Flavobacterium johnsoniae Fjoh_4808 beta-N-acetylhexosaminidase [A5FAG5]

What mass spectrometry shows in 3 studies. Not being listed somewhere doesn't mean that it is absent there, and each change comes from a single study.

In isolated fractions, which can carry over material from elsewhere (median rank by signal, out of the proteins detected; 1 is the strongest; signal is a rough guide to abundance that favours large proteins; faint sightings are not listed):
• cultured cells, soluble fraction — rank 98 of 2400 (1 study)
• cultured cells, culture medium — rank 140 of 1200 (1 study)
• cultured cells, membranes — rank 220 of 1700 (2 studies, 140 to 310)
• cultured cells, outer membrane — rank 440 of 1800 (1 study)